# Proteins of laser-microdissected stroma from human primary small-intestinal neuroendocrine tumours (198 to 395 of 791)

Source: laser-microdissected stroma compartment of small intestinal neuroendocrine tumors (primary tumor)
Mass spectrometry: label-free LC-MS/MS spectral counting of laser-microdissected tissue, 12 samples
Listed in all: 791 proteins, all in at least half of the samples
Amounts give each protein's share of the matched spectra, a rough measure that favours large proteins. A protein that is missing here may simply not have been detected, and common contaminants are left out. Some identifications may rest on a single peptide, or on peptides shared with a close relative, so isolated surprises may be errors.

| Rank | Gene name | Protein | Amount (ppm) |
| --- | --- | --- | --- |
| 198 | PFKP | ATP-dependent 6-phosphofructokinase, platelet type | 710 |
| 199 | QDPR | Dihydropteridine reductase | 700 |
| 200 | HBD | Hemoglobin subunit delta | 700 |
| 201 | PDLIM1 | PDZ and LIM domain protein 1 | 700 |
| 202 | HNRNPC | Heterogeneous nuclear ribonucleoproteins C1/C2 | 690 |
| 203 | MFAP4 | Microfibril-associated glycoprotein 4 | 680 |
| 204 | NCL | Nucleolin | 670 |
| 205 | RRAS | Ras-related protein R-Ras | 670 |
| 206 | SLMAP | Sarcolemmal membrane-associated protein | 670 |
| 207 | SNTB2 | Beta-2-syntrophin | 670 |
| 208 | ITGA1 | Integrin alpha-1 | 670 |
| 209 | XRCC6 | X-ray repair cross-complementing protein 6 | 670 |
| 210 | ENO2 | Gamma-enolase | 660 |
| 211 | ITGA7 | Integrin alpha-7 | 660 |
| 212 | LTBP4 | Latent-transforming growth factor beta-binding protein 4 | 660 |
| 213 | HSPB6 | Heat shock protein beta-6 | 650 |
| 214 | ACO2 | Aconitate hydratase, mitochondrial | 650 |
| 215 | GDI2 | Rab GDP dissociation inhibitor beta | 650 |
| 216 | GSTP1 | Glutathione S-transferase P | 650 |
| 217 | LMOD1 | Leiomodin-1 | 640 |
| 218 | CRYAB | Alpha-crystallin B chain | 630 |
| 219 | RNH1 | Ribonuclease inhibitor | 620 |
| 220 | SOD3 | Extracellular superoxide dismutase [Cu-Zn] | 620 |
| 221 | HSPD1 | 60 kDa heat shock protein, mitochondrial | 620 |
| 222 | HSP90B1 | Endoplasmin | 610 |
| 223 | CD59 | CD59 glycoprotein | 610 |
| 224 | FERMT2 | Fermitin family homolog 2 | 610 |
| 225 | FGA | Fibrinogen alpha chain | 610 |
| 226 | PRDX1 | Peroxiredoxin-1 | 610 |
| 227 | RHOA | Transforming protein RhoA | 600 |
| 228 | LTBP1 | Latent-transforming growth factor beta-binding protein 1 | 600 |
| 229 | SH3BGRL | Adapter SH3BGRL | 600 |
| 230 | LASP1 | LIM and SH3 domain protein 1 | 600 |
| 231 | MFAP2 | Microfibrillar-associated protein 2 | 590 |
| 232 | TPM4 | Tropomyosin alpha-4 chain | 590 |
| 233 | FGB | Fibrinogen beta chain | 580 |
| 234 | MCAM | Cell surface glycoprotein MUC18 | 580 |
| 235 | ANXA4 | Annexin A4 | 580 |
| 236 | TPP1 | Tripeptidyl-peptidase 1 | 580 |
| 237 | ZYX | Zyxin | 580 |
| 238 | APCS | Serum amyloid P-component | 570 |
| 239 | EPX | Eosinophil peroxidase | 570 |
| 240 | HP1BP3 | Heterochromatin protein 1-binding protein 3 | 570 |
| 241 | ARHGDIA | Rho GDP-dissociation inhibitor 1 | 560 |
| 242 | KHSRP | Far upstream element-binding protein 2 | 560 |
| 243 | AKR1A1 | Aldo-keto reductase family 1 member A1 | 560 |
| 244 | PPP1R12A | Protein phosphatase 1 regulatory subunit 12A | 560 |
| 245 | CANX | Calnexin | 550 |
| 246 | EIF4A2 | Eukaryotic initiation factor 4A-II | 550 |
| 247 | HNRNPU | Heterogeneous nuclear ribonucleoprotein U | 550 |
| 248 | DDX17 | Probable ATP-dependent RNA helicase DDX17 | 540 |
| 249 | GSTM3 | Glutathione S-transferase Mu 3 | 540 |
| 250 | MXRA7 | Matrix-remodeling-associated protein 7 | 540 |
| 251 | SFPQ | Splicing factor, proline- and glutamine-rich | 540 |
| 252 | RPS3 | Small ribosomal subunit protein uS3 | 540 |
| 253 | CAP1 | Adenylyl cyclase-associated protein 1 | 530 |
| 254 | APOA4 | Apolipoprotein A-IV | 530 |
| 255 | PTMS | Parathymosin | 530 |
| 256 | ACADVL | Very long-chain specific acyl-CoA dehydrogenase, mitochondrial | 520 |
| 257 | ADH5 | Alcohol dehydrogenase class-3 | 520 |
| 258 | CTDSPL2 | CTD small phosphatase-like protein 2 | 520 |
| 259 | IGHG3 | Immunoglobulin heavy constant gamma 3 | 520 |
| 260 | IDH1 | Isocitrate dehydrogenase [NADP] cytoplasmic | 520 |
| 261 | P4HB | Protein disulfide-isomerase | 520 |
| 262 | HSD17B10 | 3-hydroxyacyl-CoA dehydrogenase type-2 | 520 |
| 263 | SEPTIN9 | Septin-9 | 510 |
| 264 | PDLIM4 | PDZ and LIM domain protein 4 | 500 |
| 265 | CES1 | Liver carboxylesterase 1 | 500 |
| 266 | SERPINA3 | Alpha-1-antichymotrypsin | 500 |
| 267 | YWHAB | 14-3-3 protein beta/alpha | 500 |
| 268 | KANK2 | KN motif and ankyrin repeat domain-containing protein 2 | 500 |
| 269 | RPSA | Small ribosomal subunit protein uS2 | 500 |
| 270 | DSTN | Destrin | 500 |
| 271 | PRKCSH | Glucosidase 2 subunit beta | 500 |
| 272 | PURA | Transcriptional activator protein Pur-alpha | 490 |
| 273 | ARHGAP1 | Rho GTPase-activating protein 1 | 490 |
| 274 | MDH1 | Malate dehydrogenase, cytoplasmic | 490 |
| 275 | DUSP3 | Dual specificity protein phosphatase 3 | 480 |
| 276 | KRT19 | Keratin, type I cytoskeletal 19 | 480 |
| 277 | ALDOC | Fructose-bisphosphate aldolase C | 480 |
| 278 | NES | Nestin | 480 |
| 279 | GLUD1 | Glutamate dehydrogenase 1, mitochondrial | 480 |
| 280 | ANXA7 | Annexin A7 | 470 |
| 281 | ANXA11 | Annexin A11 | 470 |
| 282 | GANAB | Neutral alpha-glucosidase AB | 470 |
| 283 | BLVRB | Flavin reductase (NADPH) | 470 |
| 284 | STOM | Stomatin | 470 |
| 285 | TALDO1 | Transaldolase | 470 |
| 286 | MFAP5 | Microfibrillar-associated protein 5 | 470 |
| 287 | PCBP1 | Poly(rC)-binding protein 1 | 460 |
| 288 | HADHA | Trifunctional enzyme subunit alpha, mitochondrial | 460 |
| 289 | C4A/C4B | Complement C4-A | 440 |
| 290 | TINAGL1 | Tubulointerstitial nephritis antigen-like | 440 |
| 291 | RPLP2 | Large ribosomal subunit protein P2 | 440 |
| 292 | GOT2 | Aspartate aminotransferase, mitochondrial | 430 |
| 293 | DLST | Dihydrolipoyllysine-residue succinyltransferase component of 2-oxoglutarate dehydrogenase complex, mitochondrial | 430 |
| 294 | VAT1 | Synaptic vesicle membrane protein VAT-1 homolog | 430 |
| 295 | SERPINC1 | Antithrombin-III | 430 |
| 296 | LGALS3 | Galectin-3 | 420 |
| 297 | LAMB1 | Laminin subunit beta-1 | 420 |
| 298 | SERPINB6 | Serpin B6 | 420 |
| 299 | CS | Citrate synthase, mitochondrial | 420 |
| 300 | RAD23B | UV excision repair protein RAD23 homolog B | 420 |
| 301 | RBMX | RNA-binding motif protein, X chromosome | 420 |
| 302 | MVP | Major vault protein | 410 |
| 303 | CRIP2 | Cysteine-rich protein 2 | 410 |
| 304 | ARF3/ARF1 | ADP-ribosylation factor 3 | 410 |
| 305 | PDIA6 | Protein disulfide-isomerase A6 | 400 |
| 306 | ACTR3 | Actin-related protein 3 | 400 |
| 307 | PHB2 | Prohibitin-2 | 400 |
| 308 | AK1 | Adenylate kinase isoenzyme 1 | 400 |
| 309 | SERPINB1 | Leukocyte elastase inhibitor | 400 |
| 310 | GNAI2 | Guanine nucleotide-binding protein G(i) subunit alpha-2 | 400 |
| 311 | RAN | GTP-binding nuclear protein Ran | 390 |
| 312 | SH3BGRL3 | SH3 domain-binding glutamic acid-rich-like protein 3 | 390 |
| 313 | CCT8 | T-complex protein 1 subunit theta | 390 |
| 314 | DBNL | Drebrin-like protein | 390 |
| 315 | H1-2 | Histone H1.2 | 390 |
| 316 | CSTB | Cystatin-B | 380 |
| 317 | NONO | Non-POU domain-containing octamer-binding protein | 380 |
| 318 | VDAC2 | Non-selective voltage-gated ion channel VDAC2 | 380 |
| 319 | A1BG | Alpha-1B-glycoprotein | 380 |
| 320 | LGALS4 | Galectin-4 | 380 |
| 321 | RAB11A/RAB11B | Ras-related protein Rab-11A | 380 |
| 322 | COL8A1 | Collagen alpha-1(VIII) chain | 380 |
| 323 | COL16A1 | Collagen alpha-1(XVI) chain | 380 |
| 324 | UBE2N | Ubiquitin-conjugating enzyme E2 N | 370 |
| 325 | S100A6 | Protein S100-A6 | 370 |
| 326 | CALR | Calreticulin | 370 |
| 327 | VWA1 | von Willebrand factor A domain-containing protein 1 | 370 |
| 328 | POSTN | Periostin | 370 |
| 329 | CAND1 | Cullin-associated NEDD8-dissociated protein 1 | 370 |
| 330 | SCGN | Secretagogin | 370 |
| 331 | HNRNPA3 | Heterogeneous nuclear ribonucleoprotein A3 | 360 |
| 332 | SGCD | Delta-sarcoglycan | 360 |
| 333 | IDH2 | Isocitrate dehydrogenase [NADP], mitochondrial | 360 |
| 334 | ABHD14B | Putative protein-lysine deacylase ABHD14B | 360 |
| 335 | HNRNPR | Heterogeneous nuclear ribonucleoprotein R | 360 |
| 336 | HSPB7 | Heat shock protein beta-7 | 350 |
| 337 | RPL4 | Large ribosomal subunit protein uL4 | 350 |
| 338 | GNB1 | Guanine nucleotide-binding protein G(I)/G(S)/G(T) subunit beta-1 | 350 |
| 339 | GDI1 | Rab GDP dissociation inhibitor alpha | 350 |
| 340 | ETFB | Electron transfer flavoprotein subunit beta | 340 |
| 341 | S100A4 | Protein S100-A4 | 340 |
| 342 | PRDX3 | Thioredoxin-dependent peroxide reductase, mitochondrial | 340 |
| 343 | ACTBL2 | Beta-actin-like protein 2 | 340 |
| 344 | LMCD1 | LIM and cysteine-rich domains protein 1 | 340 |
| 345 | KNG1 | Kininogen-1 | 330 |
| 346 | RACK1 | Small ribosomal subunit protein RACK1 | 330 |
| 347 | ATP5PO | ATP synthase peripheral stalk subunit OSCP, mitochondrial | 330 |
| 348 | PSMA5 | Proteasome subunit alpha type-5 | 330 |
| 349 | USP5 | Ubiquitin carboxyl-terminal hydrolase 5 | 330 |
| 350 | AEBP1 | Adipocyte enhancer-binding protein 1 | 320 |
| 351 | ASL | Argininosuccinate lyase | 320 |
| 352 | IGKV3-20 | Immunoglobulin kappa variable 3-20 | 320 |
| 353 | RPL8 | Large ribosomal subunit protein uL2 | 320 |
| 354 | CAPZB | F-actin-capping protein subunit beta | 320 |
| 355 | APRT | Adenine phosphoribosyltransferase | 320 |
| 356 | DDTL/DDT | D-dopachrome decarboxylase-like protein | 310 |
| 357 | DEFA1/DEFA3 | Neutrophil defensin 1 | 310 |
| 358 | RPLP0/RPLP0P6 | Large ribosomal subunit protein uL10 | 310 |
| 359 | PPIB | Peptidyl-prolyl cis-trans isomerase B | 310 |
| 360 | ATP2A2 | Sarcoplasmic/endoplasmic reticulum calcium ATPase 2 | 310 |
| 361 | MAOB | Amine oxidase [flavin-containing] B | 310 |
| 362 | RAB2A | Ras-related protein Rab-2A | 310 |
| 363 | MYADM | Myeloid-associated differentiation marker | 310 |
| 364 | TUFM | Elongation factor Tu, mitochondrial | 310 |
| 365 | SLC25A3 | Solute carrier family 25 member 3 | 310 |
| 366 | HNRNPM | Heterogeneous nuclear ribonucleoprotein M | 310 |
| 367 | PDLIM5 | PDZ and LIM domain protein 5 | 300 |
| 368 | RPL13 | Large ribosomal subunit protein eL13 | 300 |
| 369 | ATP6V1A | V-type proton ATPase catalytic subunit A | 300 |
| 370 | GREM1 | Gremlin-1 | 300 |
| 371 | CFB | Complement factor B | 300 |
| 372 | AKR7A2 | Aflatoxin B1 aldehyde reductase member 2 | 300 |
| 373 | TPD52L2 | Tumor protein D54 | 300 |
| 374 | RPL18 | Large ribosomal subunit protein eL18 | 300 |
| 375 | H1-5 | Histone H1.5 | 300 |
| 376 | AHSG | Alpha-2-HS-glycoprotein | 290 |
| 377 | PHB1 | Prohibitin 1 | 290 |
| 378 | RPL7A | Large ribosomal subunit protein eL8 | 290 |
| 379 | IGLC2 | Ig lambda-2 chain C regions | 290 |
| 380 | DHX9 | ATP-dependent RNA helicase A | 290 |
| 381 | GC | Vitamin D-binding protein | 290 |
| 382 | ACTR2 | Actin-related protein 2 | 290 |
| 383 | UQCRC2 | Cytochrome b-c1 complex subunit 2, mitochondrial | 280 |
| 384 | PGLS | 6-phosphogluconolactonase | 280 |
| 385 | LDHA | L-lactate dehydrogenase A chain | 280 |
| 386 | SLC25A6 | ADP/ATP translocase 3 | 280 |
| 387 | HP | Haptoglobin | 280 |
| 388 | CDC42 | Cell division control protein 42 homolog | 280 |
| 389 | TXN | Thioredoxin | 280 |
| 390 | GNAS | Guanine nucleotide-binding protein G(s) subunit alpha isoforms XLas | 280 |
| 391 | YWHAQ | 14-3-3 protein theta | 280 |
| 392 | ELN | Elastin | 270 |
| 393 | CAPN1 | Calpain-1 catalytic subunit | 270 |
| 394 | S100A11 | Protein S100-A11 | 270 |
| 395 | RPS4X | Small ribosomal subunit protein eS4, X isoform | 270 |